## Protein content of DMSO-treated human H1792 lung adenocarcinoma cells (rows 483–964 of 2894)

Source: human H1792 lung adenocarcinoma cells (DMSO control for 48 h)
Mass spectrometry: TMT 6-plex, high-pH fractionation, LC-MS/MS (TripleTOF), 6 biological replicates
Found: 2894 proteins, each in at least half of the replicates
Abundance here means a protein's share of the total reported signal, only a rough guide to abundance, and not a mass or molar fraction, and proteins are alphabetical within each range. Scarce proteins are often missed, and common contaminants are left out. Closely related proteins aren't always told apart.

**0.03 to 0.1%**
gene_name	name
ACADVL	Very long-chain specific acyl-CoA dehydrogenase, mitochondrial
ACIN1	Apoptotic chromatin condensation inducer in the nucleus
ACTR2	Actin-related protein 2
ACTR3	Actin-related protein 3
ADK	Adenosine kinase
AHCYL1	S-adenosylhomocysteine hydrolase-like protein 1
AHSA1	Activator of 90 kDa heat shock protein ATPase homolog 1
ALDH1A1	Aldehyde dehydrogenase 1A1
AP1G1	AP-1 complex subunit gamma-1
API5	Apoptosis inhibitor 5
ARPC1B	Actin related protein 2/3 complex subunit 1B
ARPC2	Actin-related protein 2/3 complex subunit 2
ATOX1	Copper transport protein ATOX1
ATP6V1A	V-type proton ATPase catalytic subunit A
B4DLN1	Mitochondrial dicarboxylate carrier
BLVRA	Biliverdin reductase A
BTF3	Transcription factor BTF3
BZW1	eIF5-mimic protein 2
CACYBP	Calcyclin-binding protein
CALM3/CALM2/CALM1	Calmodulin-3
CALU	Calumenin
CAPG	Macrophage-capping protein
CAPZA1	F-actin-capping protein subunit alpha-1
CBX3	Chromobox protein homolog 3
CCAR2	Cell cycle and apoptosis regulator protein 2
CD109	CD109 antigen
CDC37	Hsp90 co-chaperone Cdc37
CLUH	Clustered mitochondria protein homolog
COPB1	Coatomer subunit beta
COPB2	Coatomer subunit beta'
CPNE1	Copine-1
CTSC	Dipeptidyl peptidase 1
DDX17	Probable ATP-dependent RNA helicase DDX17
DDX19A/DDX19B	ATP-dependent RNA helicase DDX19A
DDX21	Nucleolar RNA helicase 2
DDX46	Probable ATP-dependent RNA helicase DDX46
DECR1	2,4-dienoyl-CoA reductase [(3E)-enoyl-CoA-producing], mitochondrial
DHX15	ATP-dependent RNA helicase DHX15
DNAJC8	DnaJ homolog subfamily C member 8
DPYSL2	Dihydropyrimidinase-related protein 2
DTYMK	Thymidylate kinase
ECHS1	Enoyl-CoA hydratase, mitochondrial
ECPAS	Proteasome adapter and scaffold protein ECM29
EEF1A2	Elongation factor 1-alpha 2
EIF3I	Eukaryotic translation initiation factor 3 subunit I
EIF3L	Eukaryotic translation initiation factor 3 subunit L
EIF4B	Eukaryotic translation initiation factor 4B
EIF4G2	Eukaryotic translation initiation factor 4 gamma 2
EIF4H	Eukaryotic translation initiation factor 4H
ELAVL1	ELAV-like protein 1
FAH	Fumarylacetoacetase
FAM98B	Protein FAM98B
FERMT3	Fermitin family homolog 3
G3BP1	Ras GTPase-activating protein-binding protein 1
GLOD4	
GSR	Glutathione reductase, mitochondrial
GSS	Glutathione synthetase
H1-2/H1-3	Histone H1.2
H2AZ2/H2AZ1	Histone H2A.V
HDGF	Hepatoma-derived growth factor
HINT1	Adenosine 5'-monophosphoramidase HINT1
HK1	Hexokinase-1
HNRNPF	Heterogeneous nuclear ribonucleoprotein F
HNRNPUL2	Heterogeneous nuclear ribonucleoprotein U-like protein 2
HPRT1	Hypoxanthine-guanine phosphoribosyltransferase
ITPA	Inosine triphosphate pyrophosphatase
KIF5B	Kinesin-1 heavy chain
KPNA2	Importin subunit alpha-1
KRT19	Keratin, type I cytoskeletal 19
LASP1	LIM and SH3 domain protein 1
LMNB1	Lamin-B1
LONP1	Lon protease homolog, mitochondrial
MAP2K1	Dual specificity mitogen-activated protein kinase kinase 1
MARCKS	Myristoylated alanine-rich C-kinase substrate
MARS1	Methionine--tRNA ligase, cytoplasmic
MTREX	Exosome RNA helicase MTR4
MYBBP1A	Myb-binding protein 1A
MYDGF	Myeloid-derived growth factor
NAA15	N-alpha-acetyltransferase 15, NatA auxiliary subunit
NARS1	Asparagine--tRNA ligase, cytoplasmic
NUDT5	ADP-sugar pyrophosphatase
P3H1	Prolyl 3-hydroxylase 1
PAFAH1B1	Platelet-activating factor acetylhydrolase IB subunit beta
PCBP2	Poly(rC)-binding protein 2
PCNP	PEST proteolytic signal-containing nuclear protein
PFDN5	Prefoldin subunit 5
PFDN6	Prefoldin subunit 6
PFKL	ATP-dependent 6-phosphofructokinase, liver type
PGM1	Phosphoglucomutase-1
PHGDH	D-3-phosphoglycerate dehydrogenase
PPIF	Peptidyl-prolyl cis-trans isomerase F, mitochondrial
PPM1G	Protein phosphatase 1G
PREP	Prolyl endopeptidase
PSMA2	Proteasome subunit alpha type-2
PSMB1	Proteasome subunit beta type-1
PSMB3	Proteasome subunit beta type-3
PSMB5	Proteasome subunit beta type-5
PSMC3	26S proteasome regulatory subunit 6A
PSMC4	26S proteasome regulatory subunit 6B
PSMC5	26S proteasome regulatory subunit 8
PSMC6	26S proteasome regulatory subunit 10B
PSPC1	Paraspeckle component 1
PTGES3	Prostaglandin E synthase 3
PYGB	Glycogen phosphorylase, brain form
PYGL	Glycogen phosphorylase, liver form
RAD23B	UV excision repair protein RAD23 homolog B
RALGAPA1	Ral GTPase-activating protein subunit alpha-1
RBM12	RNA-binding protein 12
RCC2	Protein RCC2
RCN1	Reticulocalbin-1
RPA1	Replication protein A 70 kDa DNA-binding subunit
RPL35	Large ribosomal subunit protein uL29
RPL36	Large ribosomal subunit protein eL36
S100A13	Protein S100-A13
SAFB	Scaffold attachment factor B1
SAR1A	Small COPII coat GTPase SAR1A
SARS1	Serine--tRNA ligase, cytoplasmic
SCP2	Sterol carrier protein 2
SLC25A3	Solute carrier family 25 member 3
SMAP	Small acidic protein
SMS	Spermine synthase
SNRPA1	U2 small nuclear ribonucleoprotein A'
SNU13	NHP2-like protein 1
SOD2	Superoxide dismutase [Mn], mitochondrial
SRP9	Signal recognition particle 9 kDa protein
SRRT	Serrate RNA effector molecule homolog
SRSF2	Serine/arginine-rich splicing factor 2
SYAP1	Synapse-associated protein 1
TAF15	TATA-binding protein-associated factor 2N
TCOF1	Treacle protein
THRAP3	Thyroid hormone receptor-associated protein 3
TJP1	Tight junction protein 1
TUBB6	Tubulin beta-6 chain
TXNL1	Thioredoxin-like protein 1
UBA2	SUMO-activating enzyme subunit 2
USP5	Ubiquitin carboxyl-terminal hydrolase 5
VBP1	Prefoldin subunit 3
VDAC2	Non-selective voltage-gated ion channel VDAC2
VPS29	Vacuolar protein sorting-associated protein 29
VPS4A	Vacuolar protein sorting-associated protein 4A
YBX1	Y-box-binding protein 1
ZYX	Zyxin

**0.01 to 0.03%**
symbol	protein
AASDHPPT	L-aminoadipate-semialdehyde dehydrogenase-phosphopantetheinyl transferase
ABCF2	ATP-binding cassette sub-family F member 2
ACAT2	Acetyl-CoA acetyltransferase, cytosolic
ACTR1A	Alpha-centractin
ADAR	Double-stranded RNA-specific adenosine deaminase
ADH5	Alcohol dehydrogenase class-3
ADSS2	Adenylosuccinate synthetase isozyme 2
AIFM1	Apoptosis-inducing factor 1, mitochondrial
AIMP1	Aminoacyl tRNA synthase complex-interacting multifunctional protein 1
AIMP2	Aminoacyl tRNA synthase complex-interacting multifunctional protein 2
AK1	Adenylate kinase isoenzyme 1
ALDH18A1	Delta-1-pyrroline-5-carboxylate synthase
ALDH1B1	Aldehyde dehydrogenase X, mitochondrial
ALDH2	Aldehyde dehydrogenase, mitochondrial
ALDH7A1	Alpha-aminoadipic semialdehyde dehydrogenase
ALYREF	THO complex subunit 4
ANXA11	Annexin A11
ANXA3	Annexin A3
ANXA7	Annexin A7
AP2A1	AP-2 complex subunit alpha-1
AP2M1	AP-2 complex subunit mu
AP3B1	AP-3 complex subunit beta-1
AP3D1	AP-3 complex subunit delta-1
ARF1/ARF3	ADP-ribosylation factor 1
ARPC4	Actin-related protein 2/3 complex subunit 4
ASNS	Asparagine synthetase [glutamine-hydrolyzing]
ATXN10	Ataxin-10
ATXN2L	Ataxin-2-like protein
BAG2	BAG family molecular chaperone regulator 2
BAG6	Large proline-rich protein BAG6
BANF1	Barrier-to-autointegration factor
BCCIP	BRCA2 and CDKN1A-interacting protein
BLVRB	Flavin reductase (NADPH)
BOLA2	BolA-like protein 2
BRF1	Transcription factor IIIB 90 kDa subunit
BRIX1	Ribosome biogenesis protein BRX1 homolog
C1QBP	Complement component 1 Q subcomponent-binding protein, mitochondrial
CAB39	Calcium-binding protein 39
CAPNS1	Calpain small subunit 1
CAPZB	F-actin-capping protein subunit beta
CAST	Calpastatin
CBR1	Carbonyl reductase [NADPH] 1
CBX5	Chromobox protein homolog 5
CCAR1	Cell division cycle and apoptosis regulator protein 1
CFL2	Cofilin-2
CHD4	Chromodomain-helicase-DNA-binding protein 4
CKAP5	Cytoskeleton-associated protein 5
CLEC16A	Protein CLEC16A
CMBL	Carboxymethylenebutenolidase homolog
CMPK1	UMP-CMP kinase
CNBP	CCHC-type zinc finger nucleic acid binding protein
CNDP2	Cytosolic non-specific dipeptidase
CNN3	Calponin-3
COL1A1	Collagen alpha-1(I) chain
COPS2	COP9 signalosome complex subunit 2
COX4I1	Cytochrome c oxidase subunit 4 isoform 1, mitochondrial
COX5B	Cytochrome c oxidase subunit 5B, mitochondrial
CPOX	Oxygen-dependent coproporphyrinogen-III oxidase, mitochondrial
CPSF6	Cleavage and polyadenylation specificity factor subunit 6
CPSF7	Cleavage and polyadenylation specificity factor subunit 7
CRKL	Crk-like protein
CRTAP	Cartilage-associated protein
CTNNA1	Catenin alpha-1
CTNNB1	Catenin beta-1
CTNNBL1	Beta-catenin-like protein 1
CTNND1	Catenin delta-1
CTTN	Src substrate cortactin
CUL2	Cullin-2
DBI	Acyl-CoA-binding protein
DDT/DDTL	D-dopachrome decarboxylase
DDX39A	ATP-dependent RNA helicase DDX39A
DDX42	ATP-dependent RNA helicase DDX42
DDX47	Probable ATP-dependent RNA helicase DDX47
DDX6	Probable ATP-dependent RNA helicase DDX6
DEK	Protein DEK
DKC1	H/ACA ribonucleoprotein complex subunit DKC1
DNAJA1	DnaJ homolog subfamily A member 1
DNAJB1	DnaJ homolog subfamily B member 1
DNM2	Dynamin-2
DNPH1	5-hydroxymethyl-dUMP N-hydrolase
DOCK7	Dedicator of cytokinesis protein 7
DPP3	Dipeptidyl peptidase 3
DPP9	Dipeptidyl peptidase 9
DRG1	Developmentally-regulated GTP-binding protein 1
DRG2	Developmentally-regulated GTP-binding protein 2
DYNC1LI1	Cytoplasmic dynein 1 light intermediate chain 1
DYNLL1	Dynein light chain 1, cytoplasmic
EDF1	Endothelial differentiation-related factor 1
EEA1	Early endosome antigen 1
EHD1	EH domain-containing protein 1
EIF2B1	Translation initiation factor eIF2B subunit alpha
EIF2S2	Eukaryotic translation initiation factor 2 subunit 2
EIF3E	Eukaryotic translation initiation factor 3 subunit E
EIF3F	Eukaryotic translation initiation factor 3 subunit F
EIF3M	Eukaryotic translation initiation factor 3 subunit M
ELOC	Elongin-C
ERH	Enhancer of rudimentary homolog
ERP29	Endoplasmic reticulum resident protein 29
ETF1	Eukaryotic peptide chain release factor subunit 1
EXOSC6	Exosome complex component MTR3
FAM98A	Protein FAM98A
FARSA	Phenylalanine--tRNA ligase alpha subunit
FAU	Ubiquitin-like FUBI-ribosomal protein eS30 fusion protein
FDPS	Farnesyl pyrophosphate synthase
FKBP10	Peptidyl-prolyl cis-trans isomerase FKBP10
FLII	Protein flightless-1 homolog
FUBP3	Far upstream element-binding protein 3
FUS	RNA-binding protein FUS
FXR1	RNA-binding protein FXR1
G3BP2	Ras GTPase-activating protein-binding protein 2
GAA	Lysosomal alpha-glucosidase
GCLC	Glutamate--cysteine ligase catalytic subunit
GCLM	Glutamate--cysteine ligase regulatory subunit
GDI1	Rab GDP dissociation inhibitor alpha
GET3	ATPase GET3
GFPT1	Glutamine--fructose-6-phosphate aminotransferase [isomerizing] 1
GLS	Glutaminase kidney isoform, mitochondrial
GRHPR	Glyoxylate reductase/hydroxypyruvate reductase
H2AX	Histone H2AX
HARS1	Histidine--tRNA ligase, cytoplasmic
HDAC2	Histone deacetylase 2
HEATR1	HEAT repeat-containing protein 1
HEBP1	Heme-binding protein 1
HMGA1	High mobility group protein HMG-I/HMG-Y
HMGB3	High mobility group protein B3
HNMT	Histamine N-methyltransferase
HNRNPH3	Heterogeneous nuclear ribonucleoprotein H3
HNRNPUL1	Heterogeneous nuclear ribonucleoprotein U-like protein 1
HSD17B4	Peroxisomal multifunctional enzyme type 2
HTATIP2	Protein HTATIP2
HTATSF1	17S U2 SnRNP complex component HTATSF1
HTRA1	Serine protease HTRA1
IARS2	Isoleucine--tRNA ligase, mitochondrial
IDE	Insulin-degrading enzyme
IDH3B	Isocitrate dehydrogenase [NAD] subunit beta, mitochondrial
IGF2BP1	Insulin-like growth factor 2 mRNA-binding protein 1
IPO4	Importin-4
IPO9	Importin-9
ISOC1	Isochorismatase domain-containing protein 1
LACTB2	Endoribonuclease LACTB2
LAP3	Cytosol aminopeptidase
LARP1	La-related protein 1
LGALS3	Galectin-3
LIMA1	LIM domain and actin-binding protein 1
LMNB2	Lamin-B2
LPP	Lipoma-preferred partner
LRRC59	Leucine-rich repeat-containing protein 59
LSM8	U6 snRNA-associated Sm-like protein LSm8
MAGED2	Melanoma-associated antigen D2
MANF	Mesencephalic astrocyte-derived neurotrophic factor
MBNL1	Muscleblind-like protein 1
MCM4	DNA replication licensing factor MCM4
MCM6	DNA replication licensing factor MCM6
MCM7	DNA replication licensing factor MCM7
MCMBP	Mini-chromosome maintenance complex-binding protein
MCTS1/MCTS2	Malignant T-cell-amplified sequence 1
ME2	NAD-dependent malic enzyme, mitochondrial
METAP2	Methionine aminopeptidase 2
MTA2	Metastasis-associated protein MTA2
MTHFD2	Bifunctional methylenetetrahydrofolate dehydrogenase/cyclohydrolase, mitochondrial
NAA10	N-alpha-acetyltransferase 10
NAP1L4	Nucleosome assembly protein 1-like 4
NAPA	Alpha-soluble NSF attachment protein
NAPG	Gamma-soluble NSF attachment protein
NAT10	RNA cytidine acetyltransferase
NAXE	NAD(P)H-hydrate epimerase
NCAPD2	Condensin complex subunit 1
NDRG3	Protein NDRG3
NDUFAB1	Acyl carrier protein, mitochondrial
NENF	Neudesin
NOMO1/NOMO3/NOMO2	BOS complex subunit NOMO1
NOP56	Nucleolar protein 56
NRDC	Nardilysin
NSF	Vesicle-fusing ATPase
NT5C2	Cytosolic purine 5'-nucleotidase
NT5DC1	5'-nucleotidase domain-containing protein 1
NUDT1	Oxidized purine nucleoside triphosphate hydrolase
NUMA1	Nuclear mitotic apparatus protein 1
NUP155	Nuclear pore complex protein Nup155
NUP205	Nuclear pore complex protein Nup205
NUP93	Nuclear pore complex protein Nup93
NUP98	Nuclear pore complex protein Nup98-Nup96
OAT	Ornithine aminotransferase, mitochondrial
OPA1	Dynamin-like GTPase OPA1, mitochondrial
OTUB1	Ubiquitin thioesterase OTUB1
OXSR1	Serine/threonine-protein kinase OSR1
P4HA1	Prolyl 4-hydroxylase subunit alpha-1
PAFAH1B3	Platelet-activating factor acetylhydrolase IB subunit alpha1
PAK2	Serine/threonine-protein kinase PAK 2
PAPOLA	Poly(A) polymerase alpha
PC	Pyruvate carboxylase, mitochondrial
PCMT1	Protein-L-isoaspartate(D-aspartate) O-methyltransferase
PDAP1	28 kDa heat- and acid-stable phosphoprotein
PDCD6	Programmed cell death protein 6
PDLIM1	PDZ and LIM domain protein 1
PDLIM4	PDZ and LIM domain protein 4
PEPD	Xaa-Pro dipeptidase
PES1	Pescadillo homolog
PFAS	Phosphoribosylformylglycinamidine synthase
PFDN1	Prefoldin subunit 1
PFKM	ATP-dependent 6-phosphofructokinase, muscle type
PGAM5	Serine/threonine-protein phosphatase PGAM5, mitochondrial
PHF5A	PHD finger-like domain-containing protein 5A
PHF6	PHD finger protein 6
PICALM	Phosphatidylinositol-binding clathrin assembly protein
PITPNA	Phosphatidylinositol transfer protein alpha isoform
PLIN3	Perilipin-3
PMPCA	Mitochondrial-processing peptidase subunit alpha
PNN	Pinin
PNPT1	Polyribonucleotide nucleotidyltransferase 1, mitochondrial
POLD1	DNA polymerase delta catalytic subunit
PPID	Peptidyl-prolyl cis-trans isomerase D
PPP1R10	Serine/threonine-protein phosphatase 1 regulatory subunit 10
PPP1R12A	Protein phosphatase 1 regulatory subunit 12A
PPP2CA/PPP2CB	Serine/threonine-protein phosphatase 2A catalytic subunit alpha isoform
PPP2R5D	Serine/threonine-protein phosphatase 2A 56 kDa regulatory subunit delta isoform
PRDX3	Thioredoxin-dependent peroxide reductase, mitochondrial
PRDX4	Peroxiredoxin-4
PRMT5	Protein arginine N-methyltransferase 5
PRPF19	Pre-mRNA-processing factor 19
PRPF40A	Pre-mRNA-processing factor 40 homolog A
PRRC2C	Protein PRRC2C
PSMA7	Proteasome subunit alpha type-7
PSMB2	Proteasome subunit beta type-2
PSMB4	Proteasome subunit beta type-4
PSMB6	Proteasome subunit beta type-6
PSMC1	26S proteasome regulatory subunit 4
PSMD10	26S proteasome non-ATPase regulatory subunit 10
PSMD14	26S proteasome non-ATPase regulatory subunit 14
PSMD5	26S proteasome non-ATPase regulatory subunit 5
PSMD7	26S proteasome non-ATPase regulatory subunit 7
PSME2	Proteasome activator complex subunit 2
PSME3IP1	PSME3-interacting protein
PSMG1	Proteasome assembly chaperone 1
PTGES2	Prostaglandin E synthase 2
PTPA	Serine/threonine-protein phosphatase 2A activator
PTPN11	Tyrosine-protein phosphatase non-receptor type 11
PUF60	Poly(U)-binding-splicing factor PUF60
PYCR1	Pyrroline-5-carboxylate reductase 1, mitochondrial
RANBP1	Ran-specific GTPase-activating protein
RANGAP1	Ran GTPase-activating protein 1
RBM14	RNA-binding protein 14
RBM25	RNA-binding protein 25
RBM3	RNA-binding protein 3
RBM39	RNA-binding protein 39
RBM42	RNA-binding protein 42
RCC1	Regulator of chromosome condensation
RHEB	GTP-binding protein Rheb
RMDN1	Regulator of microtubule dynamics protein 1
RNH1	Ribonuclease inhibitor
RNPEP	Aminopeptidase B
RO60	RNA-binding protein RO60
ROCK1	Rho-associated protein kinase 1
RPF2	Ribosome production factor 2 homolog
RPL30	Large ribosomal subunit protein eL30
RPS25	Small ribosomal subunit protein eS25
RPS28	Small ribosomal subunit protein eS28
RPS6KA3	Ribosomal protein S6 kinase alpha-3
RSU1	Ras suppressor protein 1
RTRAF	RNA transcription, translation and transport factor protein
SAMHD1	Deoxynucleoside triphosphate triphosphohydrolase SAMHD1
SARNP	SAP domain-containing ribonucleoprotein
SCRN1	Secernin-1
SEC23A	Protein transport protein Sec23A
SEC24C	Protein transport protein Sec24C
SERPINB9	Serpin B9
SF1	Splicing factor 1
SF3A1	Splicing factor 3A subunit 1
SF3A2	Splicing factor 3A subunit 2
SF3A3	Splicing factor 3A subunit 3
SF3B5	Splicing factor 3B subunit 5
SKP1	S-phase kinase-associated protein 1
SLC3A2	Amino acid transporter heavy chain SLC3A2
SMARCC2	SWI/SNF complex subunit SMARCC2
SMC3	Structural maintenance of chromosomes protein 3
SMC4	Structural maintenance of chromosomes protein 4
SMU1	WD40 repeat-containing protein SMU1
SNRPG/SNRPGP15	Small nuclear ribonucleoprotein G
SNRPN/SNRPB	Small nuclear ribonucleoprotein-associated protein N
SNX1	Sorting nexin-1
SNX3	Sorting nexin-3
SNX6	Sorting nexin-6
SPR	Sepiapterin reductase
SRI	Sorcin
SRP54	Signal recognition particle subunit SRP54
SRP68	Signal recognition particle subunit SRP68
SRP72	Signal recognition particle subunit SRP72
SRRM1	Serine/arginine repetitive matrix protein 1
SRSF7	Serine/arginine-rich splicing factor 7
SSBP1	Single-stranded DNA-binding protein, mitochondrial
STAT1	Signal transducer and activator of transcription 1-alpha/beta
SUCLG1	Succinate--CoA ligase [ADP/GDP-forming] subunit alpha, mitochondrial
SUPT5H	Transcription elongation factor SPT5
TARDBP	TAR DNA-binding protein 43
TCERG1	Transcription elongation regulator 1
TES	Testin
TFRC	Transferrin receptor protein 1
THOP1	Thimet oligopeptidase
TIMM44	Mitochondrial import inner membrane translocase subunit TIM44
TMED10	Transmembrane emp24 domain-containing protein 10
TMOD3	Tropomodulin-3
TMSB10	Thymosin beta-10
TNKS1BP1	182 kDa tankyrase-1-binding protein
TOMM34	Mitochondrial import receptor subunit TOM34
TPD52	Tumor protein D52
TPM3	Tropomyosin 3
TRA2B	Transformer-2 protein homolog beta
TRIM25	E3 ubiquitin/ISG15 ligase TRIM25
TRIP13	Pachytene checkpoint protein 2 homolog
TSN	Translin
TUBA4A	Tubulin alpha-4A chain
TWF2	Twinfilin-2
TXNDC12	Thioredoxin domain-containing protein 12
TXNDC17	Thioredoxin domain-containing protein 17
U2AF2	Splicing factor U2AF 65 kDa subunit
U2SURP	U2 snRNP-associated SURP motif-containing protein
UAP1	UDP-N-acetylhexosamine pyrophosphorylase
UBA6	Ubiquitin-like modifier-activating enzyme 6
UBAP2L	Ubiquitin-associated protein 2-like
UBE2L3	Ubiquitin-conjugating enzyme E2 L3
UBE2M	NEDD8-conjugating enzyme Ubc12
UBL4A	Ubiquitin-like protein 4A
UCHL5	Ubiquitin carboxyl-terminal hydrolase isozyme L5
UFD1	Ubiquitin recognition factor in ER-associated degradation protein 1
UGGT1	UDP-glucose:glycoprotein glucosyltransferase 1
UMPS	Uridine 5'-monophosphate synthase
UROD	Uroporphyrinogen decarboxylase
USP10	Ubiquitin carboxyl-terminal hydrolase 10
UTP14A	U3 small nucleolar RNA-associated protein 14 homolog A
VAT1	Synaptic vesicle membrane protein VAT-1 homolog
VPS35	Vacuolar protein sorting-associated protein 35
WDR11	WD repeat-containing protein 11
XPNPEP1	Xaa-Pro aminopeptidase 1
XPO5	Exportin-5
XPOT	Exportin-T
XRN2	5'-3' exoribonuclease 2
YWHAB	14-3-3 protein beta/alpha
ZC3H15	Zinc finger CCCH domain-containing protein 15
ZFR	Zinc finger RNA-binding protein
ZNF207	BUB3-interacting and GLEBS motif-containing protein ZNF207